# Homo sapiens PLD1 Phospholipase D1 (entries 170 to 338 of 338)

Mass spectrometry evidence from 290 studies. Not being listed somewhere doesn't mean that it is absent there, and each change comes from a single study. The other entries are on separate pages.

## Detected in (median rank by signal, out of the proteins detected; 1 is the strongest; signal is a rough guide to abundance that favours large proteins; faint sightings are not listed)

- SCaBER cells | #3700 of 5400 (1 study)
- HL-60 cells | #3800 of 5800 (2 studies, 3600 to 4100)
- melanoma | #4300 of 7300 (1 study)
- intestinal epithelial cell monolayers | #3700 of 5500 (1 study)
- KM12C cells | #4200 of 6800 (1 study)
- Mono-Mac-6 cells | #4000 of 6000 (1 study)
- fibroblasts (Homo sapiens with Murine respirovirus) | #4400 of 7300 (1 study)
- HEK293 cells | #4500 of 7700 (5 studies, 2000 to 6500)
- astrocytes | #3800 of 5600 (1 study)
- LS180 cells | #5400 of 11000 (1 study)
- PLB-985 cells | #4000 of 5900 (1 study)
- K029A cells | #4200 of 6600 (1 study)
- DLD-1 cells | #5000 of 9300 (2 studies, 4400 to 5600)
- HT-1080 cells | #4800 of 8500 (2 studies, 4300 to 5300)
- MRC-5 cells | #4000 of 5900 (1 study)
- colon organoids | #4500 of 7400 (1 study)
- MM6 cells | #4000 of 5900 (1 study)
- SaOS-2 cells | #4400 of 7000 (1 study)
- adrenal gland | #4400 of 6900 (2 studies, 3800 to 5000)
- midbrain organoids | #4200 of 6300 (1 study)
- SEM cells | #4800 of 8100 (1 study)
- MV4-11 cells | #4800 of 8100 (2 studies, 3900 to 5600)
- T47D cells | #4400 of 6900 (1 study)
- HCT116 cells | #5100 of 9000 (2 studies, 4600 to 5500)
- cholangiocytes | #4700 of 7500 (1 study)
- HFFF-TERT fibroblasts (Homo sapiens with Human betaherpesvirus 5) | #4800 of 7800 (1 study)
- EBC-1 cells | #4600 of 7100 (1 study)
- jejunal enterocytes | #4300 of 6200 (1 study)
- BT-549 cells | #4700 of 7200 (2 studies, 4400 to 4900)
- lung | #5400 of 9800 (2 studies, 4900 to 5900)
- NALM-6 cells | #5000 of 8100 (1 study)
- foreskin fibroblasts | #4700 of 7200 (1 study)
- PSN1 cells | #5200 of 8900 (1 study)
- BLM cells | #4900 of 7700 (1 study)
- ovarian tumor | #4700 of 7300 (1 study)
- iPSC-derived cardiomyocytes | #5800 of 11000 (1 study)
- iPSC-derived retinal pigment epithelium | #4800 of 7600 (1 study)
- LM2 cells | #4800 of 7400 (1 study)
- jejunal mucosa | #4500 of 6400 (1 study)
- metastatic pancreatic ductal adenocarcinoma tumor | #4700 of 7000 (1 study)
- Calu-3 cells | #5000 of 7400 (1 study)
- A-498 cells | #5100 of 7400 (1 study)
- gastric cancer cell lines | #5200 of 7500 (1 study)
- leukemic stem/progenitor cells | #5300 of 7800 (1 study)
- MD55A3 cells | #5300 of 7700 (1 study)
- MCF10A cells | #5400 of 7800 (2 studies, 4400 to 6400)
- MEL202 R625G-DEG cells | #5500 of 7900 (1 study)
- MDA-MB-468 cells | #6600 of 11000 (1 study)
- 1321N1 cells | #6600 of 11000 (1 study)
- NCI-H660 cells | #6500 of 9500 (1 study)

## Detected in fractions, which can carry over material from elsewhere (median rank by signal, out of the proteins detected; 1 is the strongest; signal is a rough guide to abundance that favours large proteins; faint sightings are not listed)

- K562 cells, lysosomes | #180 of 3700 (1 study)
- K562 cells, lysosomal insoluble fraction | #330 of 3600 (1 study)
- HepG2 cells, mitochondria | #280 of 1700 (1 study)
- A549 cells, late endosomes (Homo sapiens with Influenza A virus) | #630 of 7200 (1 study)
- metastatic melanoma tissue, extracellular vesicles | #680 of 6000 (1 study)
- MIHA cells, extracellular vesicles | #420 of 1800 (1 study)
- H1299 cells, nuclear inclusions | #600 of 3300 (1 study)
- amniotic fluid, extracellular vesicles | #620 of 3400 (1 study)
- ARPE-19 cells, late endosomes | #570 of 2400 (1 study)
- Huh7 cells, nucleus | #770 of 4200 (1 study)
- A549 cells, early endosomes (Homo sapiens with Influenza A virus) | #1300 of 7400 (1 study)
- SK-N-AS cells, plasma membrane | #1100 of 4400 (1 study)
- brain white matter, myelin | #1200 of 4600 (1 study)
- engineered vascular tissue, ECM-enriched extract (guanidine) | #2300 of 7800 (1 study)

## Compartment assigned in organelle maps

- Golgi apparatus, including endosome and lysosome | HCC827 cells, MCF7 cells, NCI-H322 cells, U251 cells
- plasma membrane (UniProt gives cytoplasm and perinuclear region) | SGBS preadipocytes, A549 cells

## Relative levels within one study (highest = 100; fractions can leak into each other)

- thyroid cancer cells 100, upper aerodigestive tract cancer cell lines 96, biliary tract cancer cell lines 83, skin cancer cell lines 76, down to prostate cancer cell lines 33
- HBMEC/ciB cells plasma membrane 100, HBMEC/ciB cells crude membranes 56, hCMEC/D3 cells plasma membrane 53, hCMEC/D3 cells crude membranes 48
- HCC70 cells 100, BT-549 cells 61, HCC1937 cells 44, SK-BR-3 cells 42, down to HCC1187 cells 23
- SUM149PT cells 100, HCC1143 cells 68, T47D cells 65, BT-20 cells 48, down to HCC1419 cells 25
- Kupffer cells 100, liver sinusoidal endothelial cells 57, hepatocytes 17
- HT-29 cells 100, RKO cells 18, induced pluripotent stem cells 16
- SD-1 cells 100, RS4;11 cells 98, Kasumi-1 cells 80, SKM-1 cells 79, down to SET-2 cells 24
- CCRF-SB cells 100, MHH-CALL-3 cells 64, COG-LL-319h cells 54, SEM cells 54, down to COG-LL-394h cells 6
- SU.86.86 cells 100, KYSE-270 cells 24, TT cells 2
- HUVEC 100, iPSC-derived endothelial cells 49
- PLC/PRF/5 cells 100, Huh7 cells 91, HuH-6 cells 80, Hep3B cells 65, down to HuH-1 cells 2
- NCI-H2030 cells 100, SK-MEL-2 cells 62, K562 cells 59, NCI-H1975 cells 28, down to BLM cells 13
- PLC/PRF/5 cells 100, Huh7 cells 91, Huh-6 cells 80, Hep3B cells 65, down to HuH-1 cells 2
- fractions of HEK293T cells: microsomes 100, SEC61b-positive ER membrane vesicles 70, whole 43
- fractions of MDA-MB-231 cells: small extracellular vesicles 100, blebbisomes 64, motile vesicles 59, large extracellular vesicles 34

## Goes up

- gefitinib (48 h) vs untreated, both with control siRNA — human A431 epidermoid carcinoma cells — 1.3x (n=3)
- HIV-1 and SARS-CoV-2 co-infection vs mock — primary human brain astrocytes cultured from healthy cortical tissue — 1.3x (n=3)
- EBV infection (4 days) vs uninfected — primary B cells isolated from human peripheral blood and cultured — 1.7x (n=3)
- EBV infection (7 days) vs uninfected — primary B cells isolated from human peripheral blood and cultured — 2.1x (n=3)
- EBV infection (14 days) vs uninfected — primary B cells isolated from human peripheral blood and cultured — 2.8x (n=3)
- EBV infection (28 days) vs uninfected — primary B cells isolated from human peripheral blood and cultured — 4.8x (n=3)
- Barrett's esophagus vs normal esophagus — esophageal biopsies from humans — 2.6x (n=5)
- YRDC knockdown vs control knockdown, both in high threonine medium — human GSC456 glioblastoma stem cells — 1.4x (n=4)
- gefitinib-resistant HCC827/GR vs parental HCC827 — human HCC827 lung adenocarcinoma cells — 4.8x (n=3)
- MG132 (from 2 h after infection) vs no MG132, in vaccinia virus infection at 12 h — human HFFF-TERT fibroblasts — 1.4x (n=3)
- venetoclax-azacitidine resistant subline vs parental — human HL-60 acute myeloid leukemia cells — 2.2x (n=4)
- sodium butyrate (0.5 mM, 5 days) vs undifferentiated — human HL-60 clone 15 cells — 1.8x (n=4)
- sodium butyrate plus IL-5 (5 days) vs undifferentiated — human HL-60 clone 15 cells — 1.8x (n=4)
- miR-940 overexpression vs control pre-miR transfection — human HT-1080 fibrosarcoma cells — 1.6x (n=4)
- RSL3 vs vehicle (DMSO) — human HT-1080 fibrosarcoma cells — 1.3x (n=3)
- PHD2 and GSTP1 double knockout vs control — human HT29 colorectal cancer cells — 1.7x (n=3)
- serum starvation (0.01% FBS, 1 day) vs complete medium — proliferative early-passage human IMR90 lung fibroblasts — 1.7x (n=3)
- day 60 vs day 5 of maturation, cTnC D65A mutant — human iPSC-derived cardiomyocytes — 35x (n=3)
- iPSC-derived endothelial cells (day 21) vs undifferentiated iPSCs — human iPSC-derived endothelial cells vs human induced pluripotent stem cells — quantified only in iEC (n=3)
- day 9 of differentiation vs day 0 iPSCs — human Ff-I01 iPSCs differentiated into hepatocyte-like cells in 2D culture — 2.7x (n=3)
- day 17 of differentiation vs day 0 iPSCs — human Ff-I01 iPSCs differentiated into hepatocyte-like cells in 2D culture — 3.1x (n=2)
- day 21 of differentiation vs day 0 iPSCs — human Ff-I01 iPSCs differentiated into hepatocyte-like cells in 2D culture — 1.7x (n=3)
- basal-out suspension culture vs Matrigel culture, both in differentiation medium for 6 days — human jejunal enteroids derived from adult stem cells — 4.6x (n=4)
- apical-out suspension culture vs Matrigel culture, both in differentiation medium for 6 days — human jejunal enteroids derived from adult stem cells — 4.6x (n=4)
- MYLIP knockdown vs non-targeting control — lysosomes isolated by Lyso-IP from human K562 CRISPRi cells (total lysosomal extract) — 1.9x (n=3)
- squamous cell carcinoma vs adenocarcinoma — early-stage non-small cell lung cancer tumours — 1.5x (n=32)
- palbociclib (7 days) vs DMSO, in serum-containing medium — human MDA-MB-231 breast cancer cells — 2.9x (n=2)
- palbociclib (7 days) vs DMSO, serum-free medium for the last 24 h — human MDA-MB-231 breast cancer cells — 1.9x (n=3)
- RMC-7977 (168 h) vs DMSO — human PANC-1 pancreatic cancer cells — 1.6x (n=3)
- day 59 duct-like organoids vs day 13 pancreatic progenitors — pancreatic cells differentiated in vitro from human embryonic stem cell line HUES8 — 2x (n=3)
- KSFM vs MEM culture medium in RWPE-1 cells — human RWPE-1 benign prostate epithelial cells — 1.6x (n=3)
- differentiation for 10 days vs undifferentiated, wild type — human SH-SY5Y neuroblastoma cells — 2.3x (n=3)
- Sertoli cell only syndrome vs obstructive azoospermia with normal spermatogenesis — formalin-fixed paraffin-embedded testis biopsies from men with azoospermia — 2.6x (n=9)
- MVA infection (12 h) vs mock-infected (12 h) — PMA-differentiated human THP-1 macrophages — 1.5x (n=2)
- MVA infection with cytosine arabinoside (12 h) vs mock-infected (12 h) — PMA-differentiated human THP-1 macrophages — 1.5x (n=2)
- 2% DMSO vs N2B27 medium without DMSO — human naive pluripotent stem cells differentiated in 2D culture toward trophectoderm — 2.1x
- temozolomide for 6 days vs untreated — human U251 glioblastoma cells under continuous temozolomide treatment — 1.5x (n=5)
- CPSF6 knockdown vs non-silencing control, both at 39 °C — human U-2 OS osteosarcoma cells — quantified only in CPSF6 KD 39 °C (n=4)
- aging vs control — human WI-38 fibroblast cells — 2x

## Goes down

- CR-1-31-B (10 nM, 36 h) vs DMSO — human A375 melanoma cells — quantified only in A375 DMSO (n=4)
- tubercidin vs DMSO, SARS-CoV-2 infected — human A549-ACE2 cells — quantified only in SARS-CoV-2 DMSO (n=4)
- osteogenic induction for 14 days vs growth medium (day 0), mock control cells — human ASC/TERT1 adipose-derived mesenchymal stem cells carrying an empty vector — 3.1x (n=3)
- COVID-19 patients vs healthy controls — high-abundance-protein-depleted serum from adult humans — 1.8x (n=7)
- interferon gamma (600 ng/ml, 48 h) vs DMSO vehicle control — colorectal cancer patient-derived organoid cells expanded in culture — 1.6x (n=3)
- polychromatophilic stage vs late basophilic stage — FACS-sorted erythroid cells from in vitro differentiation of human CD34+ hematopoietic stem and progenitor cells — 1.5x (n=4)
- hypoxia (1% O2, 1 week) vs normoxia (21% O2) — human HEK293 wild-type cells — 1.7x (n=3)
- NCGC-6782 (1 µM, 24 h) vs DMSO — human HT-1080 cells — 6.2x (n=4)
- PSTK knockout vs wild type, both treated with BSO — human HT-1080 cells — 1.8x (n=5)
- DMAG-17 (3 days) vs untreated — proliferative early-passage human IMR90 lung fibroblasts — 2x (n=3)
- IL-4 (48 h) vs untreated — macrophages differentiated from human induced pluripotent stem cells — 2.2x (n=3)
- chronic BRAF-inhibitor resistant vs parental, both DMSO-treated — human K029A melanoma cells — 3x (n=3)
- hepatocellular carcinoma vs intrahepatic cholangiocarcinoma on normal liver — fresh-frozen tumour tissue from patients with liver or bile duct cancers — 7.1x (n=6)
- LNCaP prostate cancer cells vs benign RWPE-1 cells, both in MEM — human LNCaP prostate cancer cells vs human RWPE-1 benign prostate epithelial cells — quantified only in RWPE-1 MEM (n=3)
- CL1-5 cell line vs CL1-0 cell line — membrane proteins from human lung adenocarcinoma cell lines — 2.4x (n=3)
- IFNγ (250 U/ml, 48 h) vs untreated — human MD55A3 melanoma cells — quantified only in Untreated (n=2)
- interferon gamma (M1 polarisation) vs M-CSF-only control — surface proteins of human monocyte-derived macrophages differentiated in culture from CD14+ blood monocytes — 1.6x (n=2)
- prostratin vs untreated — human U1 promonocytic cells latently infected with HIV-1 — 1.5x (n=3)
- TBXT-inhibiting DARPin D4 vs control DARPin E3_5, both with IGFBP3 knockout — human UM-Chor1 chordoma cells expressing Cas9 — 1.7x (n=3)

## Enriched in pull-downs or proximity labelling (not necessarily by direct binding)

- CD9-TurboID vs cytosolic TurboID, 30 min biotin — streptavidin pull-downs of biotinylated proteins from CD9-knockout human A549 lung epithelial cells — quantified only in CD9 uninfected 30 min (n=3)
- CD9-TurboID vs cytosolic TurboID, 60 min biotin — streptavidin pull-downs of biotinylated proteins from CD9-knockout human A549 lung epithelial cells — quantified only in CD9 uninfected 60 min (n=3)
- CD9-TurboID vs cytosolic TurboID, 240 min biotin — streptavidin pull-downs of biotinylated proteins from CD9-knockout human A549 lung epithelial cells — quantified only in CD9 uninfected 240 min (n=3)
- biotin vs no biotin in MyrPalm-BirA* cells — streptavidin pull-downs from human cells expressing MyrPalm-BirA* — quantified only in MyrPalm plus biotin (n=4)
- MyrPalm-BirA* with biotin vs non-targeted BirA* — streptavidin pull-downs from human cells expressing MyrPalm-BirA* vs streptavidin pull-downs from human cells expressing BirA* — quantified only in MyrPalm plus biotin (n=3)
- biotin vs no biotin in MyrPalm-BirA* cells — streptavidin pull-downs from sucrose-gradient fractions of human cells expressing MyrPalm-BirA* — quantified only in MyrPalm plus biotin (n=3)
- MyrPalm-BirA* with biotin vs non-targeted BirA* — streptavidin pull-downs from sucrose-gradient fractions of human cells expressing MyrPalm-BirA* vs streptavidin pull-downs from sucrose-gradient fractions of human cells expressing BirA* — quantified only in MyrPalm plus biotin (n=2)
- LYN-miniTurbo pull-down vs GFP-miniTurbo, both DMSO — streptavidin pull-downs of miniTurbo proximity labelling in human Flp-In T-REx 293 cells — 4.2x (n=3)
- with hydroxylamine vs without hydroxylamine — acyl-biotin exchange pull-downs from human HEK293T cells — quantified only in with hydroxylamine (n=2)
- GFP-PRICKLE1 pull-down vs GFP alone — anti-GFP pull-downs from human MDA-MB-231 breast cancer cells stably expressing GFP or GFP-PRICKLE1 — quantified only in GFP-PRICKLE1 (n=2)
- Rab27a-APEX2 pull-down vs NES-APEX2 pull-down — streptavidin pull-downs of biotinylated proteins from human umbilical vein endothelial cells (HUVEC) — 2.2x (n=3)

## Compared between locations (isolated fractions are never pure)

- late vs early endosomes, infected without amphotericin B — Homo sapiens A549 cells — 2.6x higher (n=3)
- nuclear vs cytoplasmic fraction, mock-infected — Homo sapiens foreskin fibroblasts — 4.5x higher (n=3)
- plasma membrane vs crude membrane in HBMEC/ciB cells — Homo sapiens HBMEC/ciB cells — 1.7x higher (n=3)
- HBMEC/ciB vs hCMEC/D3 plasma membrane — Homo sapiens plasma membrane — 1.6x higher (n=3)
- immortalized HCMEC/D3 cells vs primary HBMVEC — Homo sapiens — 3.6x lower (n=3)
- microsomes vs cell lysate — human HEK293T cells expressing cleavable epitope-tagged SEC61b — 2x higher (n=3)
- HepG2 cells vs PH5CH hepatocytes — Homo sapiens — 26x higher (n=3)
- HT-29 cells vs iPSCs — Homo sapiens — 5.9x higher (n=3)
- HUVECs vs iPSCs — Homo sapiens — quantified only in HUVEC (n=3)
- liver sinusoidal endothelial cells vs hepatocytes — Homo sapiens — 3.4x higher (n=3)
- MoVes vs small EVs — extracellular vesicles from human MDA-MB-231 breast cancer cells — 1.6x lower (n=3)
- skull vs pelvis — Homo sapiens — 1.5x higher (n=15)
- extracellular vesicles vs whole cell lysate — Homo sapiens trophectoderm stem cells — quantified only in EVs (n=6)

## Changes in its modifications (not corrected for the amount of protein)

- S508 phosphorylation (Q13393): 10% serum (10 min) vs untreated — human cardiac myocytes (HCM) in culture — 3.5x higher (n=4)
- S511 phosphorylation (Q13393): 10% serum (10 min) vs untreated — human HaCaT cells — 12x higher (n=4)
- S626 phosphorylation (Q13393): 10% serum (10 min) vs untreated — human cardiac myocytes (HCM) in culture — 7.8x higher (n=4)
- S629 phosphorylation (Q13393): 10% serum (10 min) vs untreated — human DLD-1 cells — 1.6x higher (n=4)
- S629 phosphorylation (Q13393): 10% serum (10 min) vs untreated — human ML-1 cells — 4.3x higher (n=4)
- Y55 phosphotyrosine (Q13393): ETC-159 (56 h) vs vehicle — orthotopic xenograft tumours of human HPAF-II pancreatic cancer cells in NSG mice — 1.8x higher (n=5)